## NPC1 NPC intracellular cholesterol transporter 1, Bos taurus

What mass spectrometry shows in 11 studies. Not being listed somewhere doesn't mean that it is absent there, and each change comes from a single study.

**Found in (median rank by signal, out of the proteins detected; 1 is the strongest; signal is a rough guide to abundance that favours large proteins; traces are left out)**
4-6 cell embryo; #640 of 1600 (1 study)
8-12 cell embryo; #680 of 1600 (1 study)
blastocyst; #850 of 2200 (2 studies, 780 to 920)
granulosa cells; #1200 of 4100 (1 study)
embryo; #920 of 1700 (1 study)
corpus luteum; #1100 of 1700 (1 study)
cumulus cells; #1300 of 2100 (1 study)
MDBK cells (Bos taurus with Caprine alphaherpesvirus 1); #1700 of 3100 (1 study)
MDBK cells; #1800 of 3100 (1 study)
testis; #2800 of 4400 (1 study)
kidney; #3200 of 5200 (1 study)
arcuate nucleus; #3000 of 4300 (1 study)

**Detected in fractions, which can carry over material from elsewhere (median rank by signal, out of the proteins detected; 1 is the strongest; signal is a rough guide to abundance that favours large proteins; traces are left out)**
rod outer segments, membranes; #780 of 2900 (1 study)

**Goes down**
estrous cycle day 3-4 vs day 1-2 [corpus luteum of German Fleckvieh dairy cows]: 1.8x (n=8)